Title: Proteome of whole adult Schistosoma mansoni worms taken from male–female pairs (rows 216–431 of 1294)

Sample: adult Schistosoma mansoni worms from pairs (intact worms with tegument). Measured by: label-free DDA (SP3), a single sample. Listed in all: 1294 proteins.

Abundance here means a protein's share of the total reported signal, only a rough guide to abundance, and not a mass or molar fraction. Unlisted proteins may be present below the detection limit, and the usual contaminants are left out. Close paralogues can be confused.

rank	symbol	protein_id	description	organism	abundance (%)
216	Smp_095520	G4V853	Putative dynein light chain	Schistosoma mansoni	0.065
217	Smp_130280	G4VG96	Cell polarity protein	Schistosoma mansoni	0.064
218	Smp_028190	G4LWY0	S-methyl-5-thioadenosine phosphorylase	Schistosoma mansoni	0.064
219	Smp_002510	G4VF59	Pyruvate dehydrogenase E1 component subunit beta	Schistosoma mansoni	0.064
220	Smp_043100	G4VIW7	Putative heterogeneous nuclear ribonucleoprotein	Schistosoma mansoni	0.063
221	Smp_151690	G4VND5	Putative translation initiation inhibitor	Schistosoma mansoni	0.062
222	Smp_103560	G4LWQ2	Hypoxanthine-guanine phosphoribosyltransferase (HGPRT) (HGPRTase), putative	Schistosoma mansoni	0.062
223	inx	G4V7R2	Innexin	Schistosoma mansoni	0.062
224	Smp_091240.2	G4M1U8	Voltage-dependent anion-selective channel,putative	Schistosoma mansoni	0.061
225	Smp_005860.1	G4V725	Uncharacterized protein	Schistosoma mansoni	0.06
226	Smp_009780.1	G4LUI7	14-3-3 protein, putative	Schistosoma mansoni	0.06
227	Smp_181050	G4V5E4	Uncharacterized protein	Schistosoma mansoni	0.06
228	Smp_044550.8	G4VQS9	Putative far upstream (Fuse) binding protein	Schistosoma mansoni	0.06
229	Smp_020340	G4V8C4	Putative alpha-glucosidase	Schistosoma mansoni	0.06
230	Smp_019640.1	C4Q2F2	Calcyphosine/tpp, putative	Schistosoma mansoni	0.059
231	Smp_153320	G4VK22	Uncharacterized protein	Schistosoma mansoni	0.059
232	Smp_164840	G4VP46	Proteasome catalytic subunit 3 (T01 family)	Schistosoma mansoni	0.059
233	Smp_105220	B8Y6H3	DIF_5	Schistosoma mansoni	0.059
234	Smp_033670.5	G4LVB6	ATP synthase gamma subunit, putative	Schistosoma mansoni	0.059
235	Smp_195080	G4LZY0	Cofilin	Schistosoma mansoni	0.058
236	Smp_171620	G4VP86	S-methyl-5-thioadenosine phosphorylase	Schistosoma mansoni	0.058
237	Smp_171570	G4LVM3	Ribosomal protein L19	Schistosoma mansoni	0.058
238	Smp_069130.2	C4QFX9	Heat shock protein 70 (Hsp70)-4, putative	Schistosoma mansoni	0.058
239	Smp_063350	G4VF81	Putative 60s ribosomal protein L27e	Schistosoma mansoni	0.057
240	Smp_163720	G4VTX0	Putative endophilin B1	Schistosoma mansoni	0.057
241	Smp_075420	G4LX23	DUF3800 domain-containing protein	Schistosoma mansoni	0.057
242	Smp_018760	G4M039	Neutral alpha-glucosidase ab (Glucosidase II alpha subunit) (Alpha glucosidase 2),putative	Schistosoma mansoni	0.057
243	Smp_053900	G4VHP9	Beta-hexosaminidase	Schistosoma mansoni	0.056
244	Smp_210610	G4LVY7	Uncharacterized protein Smp_210610	Schistosoma mansoni	0.056
245	Smp_102040.1	Q8T6T3	Receptor for activated PKC	Schistosoma mansoni	0.055
246	Smp_097490	G4LUA3	p25 alpha-related	Schistosoma mansoni	0.055
247	Igkc	P01837	Immunoglobulin kappa constant	Mus musculus	0.055
248	Smp_006860.2	G4V895	PDZ domain-containing protein	Schistosoma mansoni	0.054
249	Smp_097370	G4VML1	Fructose-1,6-bisphosphatase-related	Schistosoma mansoni	0.054
250	Smp_165490	C1LZY9	Serine/threonine-protein phosphatase	Schistosoma mansoni	0.053
251	Smp_044440	G4VR32	S-(hydroxymethyl)glutathione dehydrogenase	Schistosoma mansoni	0.053
252	Smp_019050.1	G4VG45	Tubulin-specific chaperone A	Schistosoma mansoni	0.053
253	Smp_014780.2	G4VBW4	Putative alpha-actinin	Schistosoma mansoni	0.053
254	Smp_197080	G4V6Y5	Kettin/titin-related protein	Schistosoma mansoni	0.052
255	Smp_157020	G4VNR9	Putative hemicentin	Schistosoma mansoni	0.051
256	Smp_139100.2	G4VPM4	Uncharacterized protein	Schistosoma mansoni	0.051
257	Smp_061200	G4LY60	60S ribosomal protein L35a, putative	Schistosoma mansoni	0.051
258	Smp_124050.4	G4V6N3	Venom allergen-like (VAL) 6 protein	Schistosoma mansoni	0.05
259	Smp_098890.1	G4LWB9	Arginine/serine-rich splicing factor, putative	Schistosoma mansoni	0.05
260	Smp_089460.2	G4VDT6	Family C2 unassigned peptidase (C02 family)	Schistosoma mansoni	0.05
261	Smp_033040	G4VRF8	Putative l-lactate dehydrogenase	Schistosoma mansoni	0.05
262	Smp_145700	G4VKA7	Putative ankyrin 2,3/unc44	Schistosoma mansoni	0.05
263	Smp_199210	G4M1H5	Calcium-transporting ATPase	Schistosoma mansoni	0.049
264	Smp_147470	G4VNB5	Putative leucine-rich transmembrane proteins	Schistosoma mansoni	0.049
265	Smp_197330	G4VEI2	Acetyl-CoA C-acetyltransferase	Schistosoma mansoni	0.049
266	Smp_019750.2	G4LYX7	ATP synthase subunit d, mitochondrial	Schistosoma mansoni	0.049
267	Smp_029820	G4VFI4	Putative 60s acidic ribosomal protein P2	Schistosoma mansoni	0.048
268	Smp_030300.4	G4VFN7	Putative endoplasmin	Schistosoma mansoni	0.047
269	Smp_014010	G4LVI8	Adenylyl cyclase-associated protein	Schistosoma mansoni	0.047
270	Smp_003410	G4V6P4	Putative 60s ribosomal protein L23a	Schistosoma mansoni	0.047
271	Smp_005230.2	G4V611	EF hand containing protein	Schistosoma mansoni	0.046
272	Sod1	P08228	Superoxide dismutase [Cu-Zn]	Mus musculus	0.046
273	Smp_065470.2	G4VAF7	Putative tumor protein d52	Schistosoma mansoni	0.045
274	Smp_082120	C4QJA1	ATP synthase delta chain, mitochondrial,putative	Schistosoma mansoni	0.045
275	Smp_022340	G4VPH8	Putative pdz and lim domain protein	Schistosoma mansoni	0.045
276	Smp_108050	G4VNR6	Myosin-binding protein-related	Schistosoma mansoni	0.044
277	SmTAL11	G4VA28	Tegumental antigen	Schistosoma mansoni	0.044
278	Smp_044580	G4VQR9	Putative 60s ribosomal protein L30	Schistosoma mansoni	0.044
279	Smp_148530	G4V8X8	Putative heat shock protein hsp16	Schistosoma mansoni	0.044
280	Smp_169730	C4QKQ7	Fascin, putative	Schistosoma mansoni	0.044
281	Smp_139970	G4VR86	Putative calmodulin-3 (CaM-3)	Schistosoma mansoni	0.044
282	cb2	Q95PM1	Cathepsin B endopeptidase	Schistosoma mansoni	0.043
283	Smp_168730	G4VLX3	Putative carbonic anhydrase	Schistosoma mansoni	0.043
284	Smp_125730	G4V9X7	Uncharacterized protein	Schistosoma mansoni	0.043
285	Smp_099030	G4VR11	Protein kinase	Schistosoma mansoni	0.043
286	Smp_089640.2	G4V5U3	Succinate dehydrogenase [ubiquinone] iron-sulfur subunit, mitochondrial	Schistosoma mansoni	0.042
287	Smp_157670	G4VPB3	PDZ domain-containing protein	Schistosoma mansoni	0.042
288	Smp_030500.1	C4Q5J8	Glycerol-3-phosphate dehydrogenase	Schistosoma mansoni	0.042
289	Smp_198050	G4VHV6	Filamin-related	Schistosoma mansoni	0.042
290	Smp_062420.3	G4VJJ1	Putative heat shock protein 70 (Hsp70)-interacting protein	Schistosoma mansoni	0.041
291	Smp_045940	G4VPQ8	Putative procollagen-lysine,2-oxoglutarate 5-dioxygenase	Schistosoma mansoni	0.041
292	Smp_037530	G4VE60	Thioredoxin (Mitochondrial), Trx M	Schistosoma mansoni	0.041
293	Smp_062720.2	G4VSE3	Putative e1b-55kD-associated protein	Schistosoma mansoni	0.041
294	Smp_053230	G4LXR9	NADH-cytochrome b5 reductase	Schistosoma mansoni	0.041
295	Smp_029240.1	Q4PLC2	type I protein arginine methyltransferase	Schistosoma mansoni	0.041
296	Smp_194050	G4LX87	Clumping factor A (Fibrinogen-binding protein A) (Fibrinogen receptor A), putative	Schistosoma mansoni	0.04
297	Smp_045810.2	G4VPP6	Delta-aminolevulinic acid dehydratase	Schistosoma mansoni	0.04
298	Smp_153490	G4VNM6	GDP-mannose 4,6-dehydratase	Schistosoma mansoni	0.04
299	Smp_071250	G4VFV4	Putative rap1 and	Schistosoma mansoni	0.04
300	Smp_194830	G4VTQ0	SmKK7	Schistosoma mansoni	0.04
301	Smp_046500.1	G4VLV5	Proliferating cell nuclear antigen	Schistosoma mansoni	0.04
302	Smp_039400	G4VDD2	Eukaryotic translation initiation factor 5A	Schistosoma mansoni	0.04
303	Smp_027610	C4Q4Q6	40S ribosomal protein S3, putative	Schistosoma mansoni	0.04
304	Smp_064860	G4VPU9	Putative heat shock protein 70 (Hsp70)-interacting protein	Schistosoma mansoni	0.039
305	Smp_140590	G4V9U8	Uncharacterized protein	Schistosoma mansoni	0.039
306	Smp_210300	G4VDZ4	Putative 60s ribosomal protein L7a	Schistosoma mansoni	0.039
307	GMER	C1M169	GDP-4-keto-6-deoxy-D-mannose-3, 5-epimerase-4-reductase	Schistosoma mansoni	0.039
308	Smp_161790.1	G4VA77	Uncharacterized protein	Schistosoma mansoni	0.039
309	Smp_123750	G4V6Y7	Putative kynurenine aminotransferase	Schistosoma mansoni	0.039
310	CL3	B4XC67	Cathepsin L3	Schistosoma mansoni	0.039
311	Smp_026310	G4VEY4	Putative zinc binding dehydrogenase	Schistosoma mansoni	0.039
312	Smp_004600	G4VHD9	T-complex protein 1 subunit delta	Schistosoma mansoni	0.039
313	Smp_015980	G4VJN6	ATP synthase F(0) complex subunit e, mitochondrial	Schistosoma mansoni	0.038
314	Smp_128360	G4VS91	Putative malic enzyme	Schistosoma mansoni	0.038
315	ASL	G4VQX9	Adenylosuccinate lyase	Schistosoma mansoni	0.038
316	Smp_003770	G4V6K8	Putative histone h1/h5	Schistosoma mansoni	0.037
317	Smp_153790	G4VJ35	Putative 60s ribosomal protein L4	Schistosoma mansoni	0.037
318	Smp_045560	G4VI62	Annexin	Schistosoma mansoni	0.037
319	Smp_054340.1	G4VQK1	Putative chaperonin containing t-complex protein 1, beta subunit, tcpb	Schistosoma mansoni	0.037
320	Smp_130300	G4VGA0	Sodium/potassium-transporting ATPase subunit alpha	Schistosoma mansoni	0.036
321	Smp_046090.2	G4VPS5	Putative chaperonin containing t-complex protein 1, theta subunit, tcpq	Schistosoma mansoni	0.036
322	Smp_183710	G4VLW1	Putative actin	Schistosoma mansoni	0.036
323	Smp_101450	C4QP14	60S ribosomal protein L7, putative	Schistosoma mansoni	0.035
324	Smp_142630	G4V653	Putative talin 2	Schistosoma mansoni	0.035
325	Smp_043120	G4VIW9	Putative universal stress protein	Schistosoma mansoni	0.035
326	Smp_018240.3	G4M0P7	Cell division control protein 48 aaa family protein (Transitional endoplasmic reticulum atpase),putative	Schistosoma mansoni	0.035
327	Smp_175570	G4V913	Uncharacterized protein	Schistosoma mansoni	0.035
328	Smp_155890	G4VJ94	Putative alkaline phosphatase	Schistosoma mansoni	0.034
329	Smp_104330	G4VCJ9	Putative dihydrolipoamide succinyltransferase component of 2-oxoglutarate dehydrogenase	Schistosoma mansoni	0.034
330	GA157	Q7KPG1	13 kDa tegumental antigen Sm13	Schistosoma mansoni	0.034
331	Smp_001040	G4V5R8	Kinesin heavy chain	Schistosoma mansoni	0.034
332	Smp_073620	G4V705	Putative methionyl-tRNA synthetase	Schistosoma mansoni	0.034
333	Smp_041740	G4VJP7	T-complex protein 1 subunit gamma	Schistosoma mansoni	0.033
334	Smp_013200.2	G4M0K4	60S ribosomal protein L10, putative	Schistosoma mansoni	0.033
335	Smp_170630	G4VHN0	Uncharacterized protein	Schistosoma mansoni	0.033
336	Smp_210430	G4V9C3	Putative rab15, 13, 10, 1, 35, 5, and	Schistosoma mansoni	0.033
337	Smp_045510	Q2VU48	Small ubiquitin-related modifier	Schistosoma mansoni	0.032
338	Smp_075560	G4VT90	Putative small nuclear ribonucleoprotein Sm D2	Schistosoma mansoni	0.032
339	Smp_086470	G4VA23	Putative 22.6kDa tegument-associated antigen	Schistosoma mansoni	0.032
340	Smp_018990	G4VG38	Putative 60s ribosomal protein L9	Schistosoma mansoni	0.031
341	Smp_187350	C4QS25	Uncharacterized protein	Schistosoma mansoni	0.031
342	Eef1a1/Eef1a2	P10126	Elongation factor 1-alpha 1	Mus musculus	0.031
343	Smp_070020	G4VJC6	Putative rhoptry associated membrane antigen	Schistosoma mansoni	0.031
344	Smp_042680	G4VFX0	Putative tropinone reductase	Schistosoma mansoni	0.031
345	Smp_131580	G4VTI2	Alpha-mannosidase	Schistosoma mansoni	0.031
346	Smp_147840	G4VDN2	Putative cytosolic purine 5-nucleotidase	Schistosoma mansoni	0.031
347	Smp_026560.2	G4VT44	Putative calmodulin	Schistosoma mansoni	0.031
348	Smp_177050	G4VG71	Putative gynecophoral canal protein	Schistosoma mansoni	0.031
349	Smp_013040.1	G4VEV6	Cathepsin D (A01 family)	Schistosoma mansoni	0.03
350	Smp_022640	G4V5V3	60S ribosomal protein L13	Schistosoma mansoni	0.03
351	Smp_035700	G4V7Q9	Putative adenosine deaminase	Schistosoma mansoni	0.03
352	Smp_010290	G4M0X2	Ubiquilin 1,2, putative	Schistosoma mansoni	0.03
353	Smp_030730	G4LW34	Tubulin beta chain,putative	Schistosoma mansoni	0.03
354	Smp_011830	G4VT07	TPM domain-containing protein	Schistosoma mansoni	0.029
355	Smp_060090.1	G4VAJ9	40S ribosomal protein S12	Schistosoma mansoni	0.029
356	Smp_031570	G4LUU2	60S ribosomal protein L18, putative	Schistosoma mansoni	0.029
357	Smp_158920	G4VHW2	Uracil-DNA glycosylase	Schistosoma mansoni	0.029
358	Smp_073880.1	G4M051	40S ribosomal protein S3a	Schistosoma mansoni	0.029
359	Smp_031720	G4VN61	Histone H2A	Schistosoma mansoni	0.028
360	Smp_004470.1	G4LXH7	Peroxiredoxin, Prx3	Schistosoma mansoni	0.028
361	Smp_003110.2	G4V6Y4	Nadrin-like protein	Schistosoma mansoni	0.028
362	Smp_004990	G4V5L4	Putative chaperonin containing t-complex protein 1, zeta subunit, tcpz	Schistosoma mansoni	0.028
363	Smp_063640	G4VA12	Putative g-protein, beta subunit	Schistosoma mansoni	0.028
364	Smp_024870	G4VMA3	Uncharacterized protein	Schistosoma mansoni	0.028
365	Smp_151030	G4VHQ2	3-hydroxyacyl-CoA dehydrogenase	Schistosoma mansoni	0.028
366	Smp_032950	G4VR84	Putative calmodulin (CaM)	Schistosoma mansoni	0.027
367	Smp_175740.1	Q15ER7	60S ribosomal protein L14, putative	Schistosoma mansoni	0.027
368	Smp_134510	G4VN13	ATP synthase F1 subunit epsilon	Schistosoma mansoni	0.027
369	Smp_050940.1	G4VMJ5	Putative 60s ribosomal protein L11	Schistosoma mansoni	0.027
370	Smp_041450	G4LWW1	Aspartyl-tRNA synthetase, putative	Schistosoma mansoni	0.027
371	Smp_091470	G4V9E5	Aminopeptidase	Schistosoma mansoni	0.027
372	Smp_012750	G4V9G5	Putative 60s ribosomal protein L12	Schistosoma mansoni	0.027
373	Smp_138930.2	G4VLU3	Putative glutamyl-tRNA synthetase, cytoplasmic (Glutamate--tRNA ligase) (Glurs)	Schistosoma mansoni	0.027
374	Smp_054780	G4V7U3	40S ribosomal protein S8	Schistosoma mansoni	0.026
375	Smp_119920	C4QU02	Ribosomal protein S9, putative	Schistosoma mansoni	0.026
376	msrB	Q6BC90	Methionine sulfoxide reductase B2b	Schistosoma mansoni	0.026
377	Smp_066990	Q15EU0	40S ribosomal protein S20-like protein	Schistosoma mansoni	0.026
378	GTP1	Q26579	Glucose transport protein	Schistosoma mansoni	0.025
379	Smp_021730.2	C4Q310	Uncharacterized protein	Schistosoma mansoni	0.025
380	Smp_010940.4	G4VMR9	Acidic leucine-rich nuclear phosphoprotein 32-related protein (ANP32/acidic nuclear phosphoprotein-like protein)	Schistosoma mansoni	0.025
381	Smp_038510.1	G4VTG3	Putative 60s ribosomal protein L6	Schistosoma mansoni	0.025
382	Smp_054540	G4VQH7	Putative microtubule-associated protein, rp/eb family	Schistosoma mansoni	0.025
383	Smp_059480	G4VKD9	Peroxiredoxin, Prx1	Schistosoma mansoni	0.025
384	Smp_210440	G4VAZ9	Aldedh domain-containing protein	Schistosoma mansoni	0.025
385	Smp_123080	G4VLG0	Putative sarcoplasmic calcium-binding protein (SCP)	Schistosoma mansoni	0.024
386	Smp_098960	G4LWB3	60S ribosomal protein L26, putative	Schistosoma mansoni	0.024
387	Smp_072380	G4V9B1	Putative elongin B	Schistosoma mansoni	0.024
388	Smp_015530.1	G4VSD6	Mucin-5AC-like	Schistosoma mansoni	0.024
389	Smp_053830	G4VHS0	Putative 40s ribosomal protein S14	Schistosoma mansoni	0.024
390	Smp_174950	G4VR71	Putative 40s ribosomal protein S19	Schistosoma mansoni	0.023
391	Smp_081920	G4VAS2	Uncharacterized protein	Schistosoma mansoni	0.023
392	Smp_211050	G4VI69	Acylaminoacyl-peptidase (S09 family)	Schistosoma mansoni	0.023
393	Smp_125070.1	G4LXX5	Cysteine synthase, putative	Schistosoma mansoni	0.023
394	Smp_127780	G4VMN3	Uncharacterized protein	Schistosoma mansoni	0.023
395	Smp_195000	G4LYW6	Ng,ng-dimethylarginine dimethylaminohydrolase,putative	Schistosoma mansoni	0.023
396	Smp_022540.1	G4VP92	Uncharacterized protein	Schistosoma mansoni	0.022
397	Smp_113620.1	G4VBT2	Putative serine/arginine rich splicing factor	Schistosoma mansoni	0.022
398	Smp_094480	G4VTR5	Putative guanine nucleotide-binding protein beta 1, 4 (G protein beta1, 4)	Schistosoma mansoni	0.022
399	Smp_131400	G4VL02	Putative glucosidase II beta subunit	Schistosoma mansoni	0.022
400	Smp_009650.1	G4LYP2	Mitochondrial processing peptidase beta-subunit (M16 family)	Schistosoma mansoni	0.022
401	Smp_204160	G4VTB6	AA_TRNA_LIGASE_II domain-containing protein	Schistosoma mansoni	0.022
402	Smp_068420	Q4JHT3	Putative small nuclear ribonucleoprotein SM-D3	Schistosoma mansoni	0.022
403	Smp_022560.1	G4VEA9	Putative 60s ribosomal protein L21	Schistosoma mansoni	0.022
404	Smp_063420	G4VF75	Putative chaperonin containing t-complex protein 1,epsilon subunit, tcpe	Schistosoma mansoni	0.022
405	Smp_074780	G4VH28	Putative 40s ribosomal protein S18	Schistosoma mansoni	0.022
406	Smp_054240	G4LYK4	Translationally-controlled tumor protein homolog (TCTP) (Histamine-releasing factor), putative	Schistosoma mansoni	0.021
407	Smp_149900	G4VI41	Putative chaperonin containing t-complex protein 1, eta subunit, tcph	Schistosoma mansoni	0.021
408	Smp_017360	G4VE92	Putative t-complex protein 1 subunit alpha (TCP-1-alpha) (CCT-alpha)	Schistosoma mansoni	0.021
409	Smp_089290	G4VLE3	Putative alpha-galactosidase/alpha-n-acetylgalactosamini da se	Schistosoma mansoni	0.021
410	Smp_010620.1	G4VMN6	DUF1907 domain-containing protein	Schistosoma mansoni	0.021
411	Smp_055780	G4VHK5		Schistosoma mansoni	0.021
412	Smp_093220	G4V8Q6	Uncharacterized protein	Schistosoma mansoni	0.021
413	Smp_003710	G4VJX4	Putative tropomodulin	Schistosoma mansoni	0.021
414	Smp_043390	G4VRX3	Uncharacterized protein	Schistosoma mansoni	0.021
415	Smp_173990	G4LZE0	Rab11, putative	Schistosoma mansoni	0.021
416	Smp_110280	G4VB13	Uncharacterized protein	Schistosoma mansoni	0.02
417	Smp_083410	G4LXB1	Elongation factor 1-gamma, putative	Schistosoma mansoni	0.02
418	Smp_017280	Q15ER5	Putative ubiquitin	Schistosoma mansoni	0.02
419	Smp_096750	G4VJD7	Small ribosomal subunit protein uS15	Schistosoma mansoni	0.02
420	Smp_092500	G4V5Q2	Thioredoxin domain-containing protein 17	Schistosoma mansoni	0.02
421	Smp_032260	G4LYP0	Ribosomal protein L15	Schistosoma mansoni	0.02
422	Smp_052810	G4VAM6	Glucose-6-phosphate 1-dehydrogenase	Schistosoma mansoni	0.02
423	Smp_017430	G4LW70	Tetraspanin	Schistosoma mansoni	0.02
424	Smp_127820	G4VMP0	Uncharacterized protein	Schistosoma mansoni	0.02
425	Smp_009390.2	G4VL14	Putative prefoldin subunit	Schistosoma mansoni	0.02
426	Rab2b	P59279	Ras-related protein Rab-2B	Mus musculus	0.019
427	Smp_194800	G4VQJ8	SPRY domain containing protein	Schistosoma mansoni	0.019
428	Smp_046800.2	G4VCN1	Putative fatty acid binding protein	Schistosoma mansoni	0.019
429	Smp_007270.2	G4VB07	Putative alpha-actinin	Schistosoma mansoni	0.019
430	Smp_210310	G4VDZ3	Putative 60s ribosomal protein L7a	Schistosoma mansoni	0.019
431	Smp_022170	G4M1N6	Tropomyosin, putative	Schistosoma mansoni	0.019